## Brpf3 – Bromodomain and PHD finger-containing protein 3, Mus musculus [B2KF05]

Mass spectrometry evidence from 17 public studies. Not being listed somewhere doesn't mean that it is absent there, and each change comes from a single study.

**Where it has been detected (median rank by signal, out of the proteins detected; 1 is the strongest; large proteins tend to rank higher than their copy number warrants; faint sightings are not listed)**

small intestine; rank 2800 of 6900 (1 study)
frontal cortex; rank 2400 of 4200 (1 study)
liver; rank 4800 of 11000 (1 study)
pluripotent stem cells; rank 4600 of 7000 (1 study)
lung; rank 5500 of 9100 (3 studies, 4900 to 6200)
brain endothelial cells; rank 5100 of 7200 (1 study)

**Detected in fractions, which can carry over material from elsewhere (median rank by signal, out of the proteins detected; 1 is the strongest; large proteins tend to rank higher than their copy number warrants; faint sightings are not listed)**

pluripotent stem cells, chromatin; rank 1200 of 5600 (1 study)

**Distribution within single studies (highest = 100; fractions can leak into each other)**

liver 100, brain 13, kidney 8
fractions of neural stem cells: nucleus 100, whole 20

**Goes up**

splenic follicular B cells from mice, sorted and activated in culture with anti-IgM and IL-4 for 24 h | Myc knockout vs control | 1.7-fold (n=3)

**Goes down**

splenic CD23+ B cells from mice, purified and stimulated in vitro | TLR9 ligand added vs none, in Rock1 knockout B cells stimulated with anti-IgM and anti-CD40 | 1.5-fold (n=4)
B cells purified from lymph nodes of adult C57BL/6 mice | anti-CD40 (40 h) vs naive | 3.3-fold (n=3)
B cells purified from lymph nodes of adult C57BL/6 mice | anti-IgM (40 h) vs naive | 3.3-fold (n=3)
B cells purified from lymph nodes of adult C57BL/6 mice | anti-IgM + anti-CD40 (40 h) vs naive | 3-fold (n=3)
tibial bone marrow of adult male C57BL/6JCrl mice | adenine-induced chronic kidney disease vs control diet, both vehicle-treated | 1.6-fold (n=5)
mouse embryonic stem cells (E14TG2a) differentiated towards epiblast-like cells | 48 h of epiblast-like cell induction vs untreated | quantified only in 0 min (n=4)
immortalized adult-derived mouse microglial (IMG) cells | LPS (24 h) vs untreated, in Kdm5b knockout cells | 1.9-fold (n=3)
mouse oocytes and preimplantation embryos | late 1-cell embryo vs MII oocyte | quantified only in MII oocyte (n=3)

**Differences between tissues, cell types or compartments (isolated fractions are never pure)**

Mus musculus | liver vs brain | 7.4-fold higher (n=2)
mouse neural stem cells | nucleus vs whole cell input | 4.9-fold higher (n=4)

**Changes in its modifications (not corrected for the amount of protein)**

S17 phosphorylation (B2KF05): mouse embryonic stem cells (E14TG2a) differentiated towards epiblast-like cells | 24 h of epiblast-like cell induction vs untreated | 2.5-fold lower (n=4)
S17 phosphorylation (B2KF05): mouse embryonic stem cells (E14TG2a) differentiated towards epiblast-like cells | 72 h of epiblast-like cell induction vs untreated | 2.3-fold lower (n=4)
S19 phosphorylation (B2KF05): mouse embryonic stem cells (E14TG2a) differentiated towards epiblast-like cells | 24 h of epiblast-like cell induction vs untreated | 2.5-fold lower (n=4)
S19 phosphorylation (B2KF05): mouse embryonic stem cells (E14TG2a) differentiated towards epiblast-like cells | 72 h of epiblast-like cell induction vs untreated | 2.3-fold lower (n=4)
S437 phosphorylation (B2KF05): ULK1/ULK2 double knockout mouse embryonic fibroblasts | HBSS starvation (1 h) vs fed DMEM, in ULK1-re-expressing cells | 1.7-fold lower (n=5)
S437 phosphorylation (B2KF05): mouse embryonic stem cells (E14TG2a) differentiated towards epiblast-like cells | 72 h of epiblast-like cell induction vs untreated | quantified only in 0 min (n=4)
S437 phosphorylation (B2KF05): mouse NIH3T3 cell clones stably expressing human Erk1 | day 3 vs day 1 after plating, Erk1 R84H | 1.7-fold lower (n=3)